Candida albicans E2 ubiquitin-conjugating protein (UBC8)

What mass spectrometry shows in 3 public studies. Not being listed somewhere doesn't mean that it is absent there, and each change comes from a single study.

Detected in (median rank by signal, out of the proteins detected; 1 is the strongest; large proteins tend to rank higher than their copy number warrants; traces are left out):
- cultured cells: rank 2000 of 3800 (2 studies, 1700 to 2200)
- bone marrow-derived macrophages (Mus musculus with Candida albicans): rank 5300 of 9300 (1 study)

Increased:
- YNB-NAG vs YNB minimal medium — Candida albicans SC5314 cells — 2.6x (n=4)